Alanyl-tRNA editing protein Aarsd1 (aarsd1), Danio rerio

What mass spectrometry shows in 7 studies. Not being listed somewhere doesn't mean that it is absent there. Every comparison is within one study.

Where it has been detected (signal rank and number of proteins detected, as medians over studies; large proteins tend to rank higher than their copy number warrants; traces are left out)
retina: #720 of 1300 (1 study)
gastrointestinal tract: #880 of 1700 (1 study)
liver: #2100 of 5200 (1 study)
ventricle: #2100 of 5000 (1 study)
atrium: #2200 of 5300 (1 study)
larval trunk: #3100 of 5700 (1 study)
embryo: #3900 of 7700 (1 study)
PAC2 cells: #3800 of 6400 (1 study)